Title: Bos taurus Junctional adhesion molecule A (F11R)

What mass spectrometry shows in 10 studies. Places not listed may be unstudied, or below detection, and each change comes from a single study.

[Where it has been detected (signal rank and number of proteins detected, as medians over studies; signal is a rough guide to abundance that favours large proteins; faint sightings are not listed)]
rumen wall [no. 260 of 560 (1 study)]
rumen epithelium [no. 1300 of 3000 (1 study)]
blastocyst [no. 1100 of 2200 (2 studies, 900 to 1300)]
kidney [no. 1900 of 5200 (1 study)]
peripheral blood lymphocytes [no. 1300 of 1900 (1 study)]

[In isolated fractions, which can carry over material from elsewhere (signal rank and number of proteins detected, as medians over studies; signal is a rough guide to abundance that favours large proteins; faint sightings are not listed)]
blood serum, filter-retained particles [no. 88 of 1100 (1 study)]
fetal bovine serum, small extracellular vesicles [no. 230 of 800 (1 study)]
uterine fluid, extracellular vesicles [no. 440 of 2100 (1 study)]
seminal plasma, extracellular vesicles [no. 500 of 1800 (1 study)]